Proteome of blood granulocytes from myeloproliferative neoplasm patients and healthy donors (human) [1-405 of 4052]

Granulocytes were purified from peripheral blood by density-gradient centrifugation followed by red-cell lysis. Donors were people with myeloproliferative neoplasms (myelofibrosis or essential thrombocythemia, driven mainly by JAK2 or CALR mutations) and healthy donors. In these diseases the mutant clone makes up much of the circulating myeloid compartment. The samples are pooled here into one overall profile of the cell type.

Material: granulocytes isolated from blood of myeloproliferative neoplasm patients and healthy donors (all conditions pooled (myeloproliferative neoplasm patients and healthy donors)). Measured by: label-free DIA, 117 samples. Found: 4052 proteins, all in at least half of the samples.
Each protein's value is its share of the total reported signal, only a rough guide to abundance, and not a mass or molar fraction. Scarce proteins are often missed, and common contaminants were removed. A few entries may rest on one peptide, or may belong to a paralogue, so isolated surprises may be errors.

1. S100A9 [P06702] — 40000 ppm
2. H4C7 [Q99525] — 35000 ppm
3. LTF [P02788] — 32000 ppm
4. PRTN3 [P24158] — 31000 ppm
5. ELANE [P08246] — 25000 ppm
6. S100A8 [P05109] — 22000 ppm
7. H4C1 [P62805] — 19000 ppm
8. MPO [P05164] — 19000 ppm
9. AZU1 [P20160] — 17000 ppm
10. CTSG [P08311] — 15000 ppm
11. SERPINB1 [P30740] — 11000 ppm
12. ANXA3 [P12429] — 9300 ppm
13. MMP9 [P14780] — 8500 ppm
14. RNASE3 [P12724] — 8200 ppm
15. GAPDH [P04406] — 7100 ppm
16. LCN2 [P80188] — 6700 ppm
17. PKM [P14618] — 6600 ppm
18. TKT [P29401] — 5600 ppm
19. CORO1A [P31146] — 5500 ppm
20. LYZ [P61626] — 4900 ppm
21. MYH9 [P35579] — 4800 ppm
22. PRG2 [P13727] — 4700 ppm
23. PGD [P52209] — 4000 ppm
24. MMP8 [P22894] — 3900 ppm
25. LDHA [P00338] — 3200 ppm
26. TALDO1 [P37837] — 3100 ppm
27. ANXA1 [P04083] — 3100 ppm
28. VIM [P08670] — 3000 ppm
29. CAT [P04040] — 3000 ppm
30. ITGAM [P11215] — 2500 ppm
31. GSN [P06396] — 2500 ppm
32. RAC2 [P15153] — 2500 ppm
33. ALDOA [P04075] — 2500 ppm
34. HP [P00738] — 2400 ppm
35. ANXA6 [P08133] — 2400 ppm
36. GPI [P06744] — 2400 ppm
37. PFN1 [P07737] — 2400 ppm
38. CEACAM8 [P31997] — 2300 ppm
39. CEACAM6 [P40199] — 2300 ppm
40. G6PD [P11413] — 2300 ppm
41. HK3 [P52790] — 2100 ppm
42. EPX [P11678] — 2100 ppm
43. CAP1 [Q01518] — 2100 ppm
44. PGK1 [P00558] — 2100 ppm
45. ITGB2 [P05107] — 2000 ppm
46. PADI4 [Q9UM07] — 2000 ppm
47. TUBB6 [Q9BUF5] — 2000 ppm
48. EEF1A2 [Q05639] — 2000 ppm
49. GSTP1 [P09211] — 2000 ppm
50. BPI [P17213] — 1900 ppm
51. TPBG [Q13641] — 1800 ppm
52. P4HB [P07237] — 1800 ppm
53. GYG1 [P46976] — 1800 ppm
54. ACTG1 [P63261] — 1800 ppm
55. C10orf67 [Q8IYJ2] — 1800 ppm
56. RNASE2 [P10153] — 1800 ppm
57. LTA4H [P09960] — 1700 ppm
58. GMFG [O60234] — 1700 ppm
59. HBD [P02042] — 1700 ppm
60. MNDA [P41218] — 1700 ppm
61. CYRIB [Q9NUQ9] — 1600 ppm
62. CYBB [P04839] — 1600 ppm
63. ACTN2 [P35609] — 1600 ppm
64. CLC [Q05315] — 1500 ppm
65. ACTR2 [P61160] — 1500 ppm
66. CAPZB [P47756] — 1500 ppm
67. HLA-DOA [P06340] — 1500 ppm
68. ARPC2 [O15144] — 1500 ppm
69. PADI2 [Q9Y2J8] — 1400 ppm
70. CFL1 [P23528] — 1400 ppm
71. CHIT1 [Q13231] — 1400 ppm
72. CLIC1 [O00299] — 1400 ppm
73. YWHAB [P31946] — 1300 ppm
74. HK1 [P19367] — 1300 ppm
75. CYBA [P13498] — 1300 ppm
76. ALOX5AP [P20292] — 1300 ppm
77. GNAI2 [P04899] — 1300 ppm
78. IQGAP1 [P46940] — 1300 ppm
79. ATP5F1B [P06576] — 1300 ppm
80. STOM [P27105] — 1300 ppm
81. LCP1 [P13796] — 1300 ppm
82. BASP1 [P80723] — 1300 ppm
83. PDE8A [O60658] — 1200 ppm
84. PCBP1 [Q15365] — 1200 ppm
85. S100A4 [P26447] — 1200 ppm
86. NAMPT [P43490] — 1200 ppm
87. PRDX2 [P32119] — 1200 ppm
88. FLNC [Q14315] — 1200 ppm
89. PPIC [P45877] — 1200 ppm
90. ACTN1 [P12814] — 1200 ppm
91. MYL6 [P60660] — 1200 ppm
92. POTEI [P0CG38] — 1200 ppm
93. YWHAZ [P63104] — 1200 ppm
94. PPIB [P23284] — 1200 ppm
95. HSPA8 [P11142] — 1200 ppm
96. ARPC4 [P59998] — 1100 ppm
97. ARHGDIB [P52566] — 1100 ppm
98. GNAI1 [P63096] — 1100 ppm
99. PGAM1 [P18669] — 1100 ppm
100. HNRNPK [P61978] — 1100 ppm
101. MSN [P26038] — 1100 ppm
102. MYO1F [O00160] — 1100 ppm
103. SAFB2 [Q14151] — 1100 ppm
104. BST1 [Q10588] — 1100 ppm
105. CALR [P27797] — 1100 ppm
106. CSE1L [P55060] — 1100 ppm
107. ILF2 [Q12905] — 1000 ppm
108. TXN [P10599] — 1000 ppm
109. PTPRC [P08575] — 1000 ppm
110. CCT6B [Q92526] — 1000 ppm
111. RAB26 [Q9ULW5] — 1000 ppm
112. MDH1 [P40925] — 1000 ppm
113. SERPINB10 [P48595] — 1000 ppm
114. HSPA5 [P11021] — 1000 ppm
115. NCF2 [P19878] — 1000 ppm
116. HSP90B1 [P14625] — 1000 ppm
117. SERPINB8 [P50452] — 1000 ppm
118. RAB9B [Q9NP90] — 1000 ppm
119. ARPC1B [O15143] — 1000 ppm
120. VCP [P55072] — 1000 ppm
121. ARPC3 [O15145] — 1000 ppm
122. PRDX5 [P30044] — 990 ppm
123. LAMP1 [P11279] — 990 ppm
124. VPS35 [Q96QK1] — 980 ppm
125. NCF4 [Q15080] — 980 ppm
126. H2AC21 [Q8IUE6] — 980 ppm
127. FLNA [P21333] — 970 ppm
128. PNP [P00491] — 960 ppm
129. NAGK [Q9UJ70] — 960 ppm
130. H3-2 — 950 ppm
131. PLK2 [Q9NYY3] — 950 ppm
132. PYGL [P06737] — 950 ppm
133. COTL1 [Q14019] — 950 ppm
134. VCL [P18206] — 940 ppm
135. PPIA [P62937] — 940 ppm
136. PSMB2 [P49721] — 940 ppm
137. TUBA4A [P68366] — 930 ppm
138. ACTN4 [O43707] — 920 ppm
139. MS4A3 [Q96HJ5] — 920 ppm
140. DBR1 [Q9UK59] — 910 ppm
141. DDT [P30046] — 900 ppm
142. PTPN6 [P29350] — 900 ppm
143. HSP90AA1 [P07900] — 900 ppm
144. ACTR3 [P61158] — 900 ppm
145. APMAP [Q9HDC9] — 890 ppm
146. EHD1 [Q9H4M9] — 890 ppm
147. ALOX5 [P09917] — 890 ppm
148. ARHGDIA [P52565] — 870 ppm
149. PDIA6 [Q15084] — 870 ppm
150. CTSZ [Q9UBR2] — 860 ppm
151. DDOST [P39656] — 850 ppm
152. CPNE1 [Q99829] — 850 ppm
153. CANX [P27824] — 850 ppm
154. FERMT3 [Q86UX7] — 840 ppm
155. DYSF [O75923] — 840 ppm
156. PDIA3 [P30101] — 840 ppm
157. TLN2 [Q9Y4G6] — 830 ppm
158. TPM3 [P06753] — 830 ppm
159. CDC42 [P60953] — 820 ppm
160. NPEPPS [P55786] — 820 ppm
161. KLHL13 [Q9P2N7] — 810 ppm
162. WDR1 [O75083] — 780 ppm
163. GSTO1 [P78417] — 780 ppm
164. ACTR3B [Q9P1U1] — 770 ppm
165. CAPN1 [P07384] — 770 ppm
166. OLFM4 [Q6UX06] — 770 ppm
167. PGK2 [P07205] — 770 ppm
168. PYCARD [Q9ULZ3] — 770 ppm
169. KIF15 [Q9NS87] — 760 ppm
170. SERPINB6 [P35237] — 750 ppm
171. HP1BP3 [Q5SSJ5] — 740 ppm
172. TUBB [P07437] — 740 ppm
173. PRDX3 [P30048] — 740 ppm
174. MCEMP1 [Q8IX19] — 730 ppm
175. HSP90AB1 [P08238] — 720 ppm
176. ICAM3 [P32942] — 720 ppm
177. EEF2 [P13639] — 720 ppm
178. MVP [Q14764] — 720 ppm
179. ALDOC [P09972] — 720 ppm
180. ANXA11 [P50995] — 710 ppm
181. GLRX [P35754] — 710 ppm
182. RAB18 [Q9NP72] — 710 ppm
183. UGP2 [Q16851] — 710 ppm
184. ENO1 [P06733] — 700 ppm
185. CHI3L1 [P36222] — 700 ppm
186. NAPA [P54920] — 700 ppm
187. GDI2 [P50395] — 680 ppm
188. RPN1 [P04843] — 680 ppm
189. PGLYRP1 [O75594] — 680 ppm
190. AHCY [P23526] — 670 ppm
191. PRKCD [Q05655] — 670 ppm
192. GANAB [Q14697] — 660 ppm
193. TPI1 [P60174] — 650 ppm
194. ACLY [P53396] — 650 ppm
195. RNH1 [P13489] — 650 ppm
196. ARHGAP1 [Q07960] — 650 ppm
197. QSOX1 [O00391] — 650 ppm
198. GLIPR2 [Q9H4G4] — 650 ppm
199. TLN1 [Q9Y490] — 640 ppm
200. FMNL1 [O95466] — 640 ppm
201. PTPRJ [Q12913] — 630 ppm
202. PRDX6 [P30041] — 630 ppm
203. PGM1 [P36871] — 630 ppm
204. SPTBN1 [Q01082] — 630 ppm
205. CCT6A [P40227] — 630 ppm
206. ATP6V1A [P38606] — 620 ppm
207. APEH [P13798] — 610 ppm
208. RHOG [P84095] — 590 ppm
209. ATP5F1A [P25705] — 590 ppm
210. ASAH1 [Q13510] — 590 ppm
211. PGLS [O95336] — 580 ppm
212. AMPD3 [Q01432] — 580 ppm
213. SPTAN1 [Q13813] — 580 ppm
214. PRKDC [P78527] — 580 ppm
215. GNS [P15586] — 580 ppm
216. ATP6AP1 [Q15904] — 580 ppm
217. ACSL1 [P33121] — 570 ppm
218. PTX3 [P26022] — 570 ppm
219. KPNB1 [Q14974] — 570 ppm
220. TSN [Q15631] — 570 ppm
221. GCA [P28676] — 560 ppm
222. CAMP [P49913] — 560 ppm
223. PPP1R7 [Q15435] — 560 ppm
224. CAPG [P40121] — 560 ppm
225. CA4 [P22748] — 560 ppm
226. MACROH2A1 [O75367] — 560 ppm
227. LTB4R [Q15722] — 560 ppm
228. TKFC [Q3LXA3] — 550 ppm
229. DYNC1H1 [Q14204] — 550 ppm
230. TOR1AIP1 [Q5JTV8] — 550 ppm
231. CTSD [P07339] — 550 ppm
232. WARS1 [P23381] — 550 ppm
233. MMP25 [Q9NPA2] — 550 ppm
234. DAD1 [P61803] — 550 ppm
235. PSME1 [Q06323] — 550 ppm
236. CORO1C [Q9ULV4] — 540 ppm
237. RAB21 [Q9UL25] — 540 ppm
238. SERPINA1 [P01009] — 540 ppm
239. STXBP2 [Q15833] — 540 ppm
240. NADK [O95544] — 530 ppm
241. UBA1 [P22314] — 530 ppm
242. ANPEP [P15144] — 530 ppm
243. LBR [Q14739] — 530 ppm
244. RPS18 [P62269] — 530 ppm
245. LPCAT2 [Q7L5N7] — 520 ppm
246. ERO1A [Q96HE7] — 520 ppm
247. CDA [P32320] — 520 ppm
248. CPPED1 [Q9BRF8] — 520 ppm
249. NCSTN [Q92542] — 520 ppm
250. PGM2 [Q96G03] — 520 ppm
251. CEACAM1 [P13688] — 520 ppm
252. PPP2R1A [P30153] — 520 ppm
253. EEF1D [P29692] — 510 ppm
254. MYO1G [B0I1T2] — 510 ppm
255. ADD1 [P35611] — 510 ppm
256. AGL [P35573] — 510 ppm
257. CLTC [Q00610] — 500 ppm
258. NAPRT [Q6XQN6] — 500 ppm
259. ERP29 [P30040] — 500 ppm
260. CPNE3 [O75131] — 500 ppm
261. HEBP2 [Q9Y5Z4] — 500 ppm
262. DHX9 [Q08211] — 500 ppm
263. CAND1 [Q86VP6] — 500 ppm
264. PSMA4 [P25789] — 500 ppm
265. ACOX1 [Q15067] — 490 ppm
266. APRT [P07741] — 490 ppm
267. RAB15 [P59190] — 490 ppm
268. ADSS2 [P30520] — 490 ppm
269. SQOR [Q9Y6N5] — 480 ppm
270. LYPLA1 [O75608] — 480 ppm
271. FLOT1 [O75955] — 470 ppm
272. SYNGR2 [O43760] — 470 ppm
273. RAB10 [P61026] — 470 ppm
274. NLRC4 [Q9NPP4] — 470 ppm
275. STIP1 [P31948] — 470 ppm
276. CDC37 [Q16543] — 470 ppm
277. FLNB [O75369] — 460 ppm
278. DARS1 [P14868] — 460 ppm
279. RAN [P62826] — 460 ppm
280. SEC11A [P67812] — 460 ppm
281. YWHAE [P62258] — 460 ppm
282. CS [O75390] — 450 ppm
283. ANP32E [Q9BTT0] — 450 ppm
284. PTPA [Q15257] — 450 ppm
285. ATP6V0D1 [P61421] — 450 ppm
286. FTL [P02792] — 450 ppm
287. MDH2 [P40926] — 450 ppm
288. SNRPE [P62304] — 450 ppm
289. EEF1G [P26641] — 450 ppm
290. VASP [P50552] — 450 ppm
291. RAB7A [P51149] — 450 ppm
292. STK4 [Q13043] — 450 ppm
293. MELTF [P08582] — 440 ppm
294. ST13P5 [Q8NFI4] — 440 ppm
295. YWHAG [P61981] — 440 ppm
296. FLII [Q13045] — 440 ppm
297. SRP14 [P37108] — 440 ppm
298. ERP44 [Q9BS26] — 440 ppm
299. HADHB [P55084] — 440 ppm
300. PLEC [Q15149] — 440 ppm
301. CTSS [P25774] — 440 ppm
302. ATP6V0C [P27449] — 440 ppm
303. OR5AP2 [Q8NGF4] — 440 ppm
304. CD63 [P08962] — 430 ppm
305. GLO1 [Q04760] — 430 ppm
306. PDXK [O00764] — 430 ppm
307. LMNB1 [P20700] — 430 ppm
308. PPP2CA [P67775] — 430 ppm
309. OSTF1 [Q92882] — 430 ppm
310. FCN1 [O00602] — 430 ppm
311. HSPA9 [P38646] — 430 ppm
312. HSPA4 [P34932] — 430 ppm
313. PSMB8 [P28062] — 420 ppm
314. DNM2 [P50570] — 420 ppm
315. PSMA6 [P60900] — 420 ppm
316. RPLP1 [P05386] — 420 ppm
317. HNRNPM [P52272] — 420 ppm
318. PLS3 [P13797] — 410 ppm
319. GNAI3 [P08754] — 410 ppm
320. MIF [P14174] — 410 ppm
321. RAB5C [P51148] — 410 ppm
322. SERPINA3 [P01011] — 410 ppm
323. CLEC12A [Q5QGZ9] — 400 ppm
324. ELMO1 [Q92556] — 400 ppm
325. TCIRG1 [Q13488] — 400 ppm
326. SACM1L [Q9NTJ5] — 400 ppm
327. GBE1 [Q04446] — 400 ppm
328. CCT3 [P49368] — 400 ppm
329. XRCC5 [P13010] — 400 ppm
330. RPS3 [P23396] — 400 ppm
331. YWHAH [Q04917] — 400 ppm
332. CSK [P41240] — 400 ppm
333. CBX3 [Q13185] — 400 ppm
334. RAB32 [Q13637] — 390 ppm
335. MYADM [Q96S97] — 390 ppm
336. DPP3 [Q9NY33] — 390 ppm
337. IQGAP3 [Q86VI3] — 390 ppm
338. CYP4F3 [Q08477] — 390 ppm
339. PARK7 [Q99497] — 390 ppm
340. OXSR1 [O95747] — 390 ppm
341. PSMA5 [P28066] — 390 ppm
342. CREBZF [Q9NS37] — 390 ppm
343. ATP6V1B2 [P21281] — 390 ppm
344. SLC25A5 [P05141] — 390 ppm
345. CTBS [Q01459] — 390 ppm
346. FLOT2 [Q14254] — 380 ppm
347. ANXA5 [P08758] — 380 ppm
348. VAV1 [P15498] — 380 ppm
349. VAT1 [Q99536] — 380 ppm
350. RNPEP [Q9H4A4] — 380 ppm
351. ME2 [P23368] — 380 ppm
352. PSMB9 [P28065] — 380 ppm
353. TMEM256 [Q8N2U0] — 380 ppm
354. CCT8 [P50990] — 380 ppm
355. ATP2A3 [Q93084] — 380 ppm
356. PSMD3 [O43242] — 380 ppm
357. DHRS7 [Q9Y394] — 380 ppm
358. FRMPD3 [Q5JV73] — 380 ppm
359. PPP2R5A [Q15172] — 370 ppm
360. GRB2 [P62993] — 370 ppm
361. GNAS — 370 ppm
362. LDHB [P07195] — 370 ppm
363. CCT5 [P48643] — 370 ppm
364. H1-10 [Q92522] — 370 ppm
365. HPRT1 [P00492] — 370 ppm
366. RPL7 [P18124] — 370 ppm
367. OLR1 [P78380] — 370 ppm
368. C5AR1 [P21730] — 370 ppm
369. GUSB [P08236] — 370 ppm
370. PLCG2 [P16885] — 370 ppm
371. DBNL [Q9UJU6] — 370 ppm
372. TMSB4X [P62328] — 370 ppm
373. PDCD6IP [Q8WUM4] — 360 ppm
374. ARHGEF1 [Q92888] — 360 ppm
375. HNRNPUL2 [Q1KMD3] — 360 ppm
376. ARHGEF6 [Q15052] — 360 ppm
377. MTHFD1 [P11586] — 360 ppm
378. GCK [P35557] — 360 ppm
379. TARS1 [P26639] — 360 ppm
380. COX4I1 [P13073] — 360 ppm
381. ANXA4 [P09525] — 360 ppm
382. AK2 [P54819] — 360 ppm
383. RP2 [O75695] — 350 ppm
384. GAPDHS [O14556] — 350 ppm
385. PHB2 [Q99623] — 350 ppm
386. TUBB4B [P68371] — 350 ppm
387. TXNL1 [O43396] — 350 ppm
388. SLC9A3R1 — 350 ppm
389. STAT3 [P40763] — 350 ppm
390. ITGA2B [P08514] — 350 ppm
391. ALOX15 [P16050] — 350 ppm
392. IDH2 [P48735] — 350 ppm
393. SLC25A3 [Q00325] — 340 ppm
394. COPB2 [P35606] — 340 ppm
395. PA2G4 [Q9UQ80] — 340 ppm
396. ARG1 [P05089] — 340 ppm
397. RAB11B [Q15907] — 340 ppm
398. EFHD2 [Q96C19] — 340 ppm
399. UNC13D [Q70J99] — 340 ppm
400. MGAM [O43451] — 340 ppm
401. RASSF2 [P50749] — 340 ppm
402. USP5 [P45974] — 340 ppm
403. ANXA7 [P20073] — 340 ppm
404. DOK3 [Q7L591] — 340 ppm
405. PCMT1 [P22061] — 330 ppm

Values are each protein's share of total measured intensity, not absolute amounts. Neutrophil granule cargo leads the list: azurophil serine proteases and myeloperoxidase (ELANE, PRTN3, CTSG, AZU1, MPO), specific-granule LTF, LCN2 and MMP8, and gelatinase MMP9, alongside the very abundant S100A8/S100A9 calprotectin pair. Eosinophil proteins (RNASE3, PRG2, EPX) show that the preparation also contains eosinophils. Pentose phosphate enzymes (G6PD, PGD, TKT, TALDO1) rank high, consistent with the NADPH demand of the oxidative burst.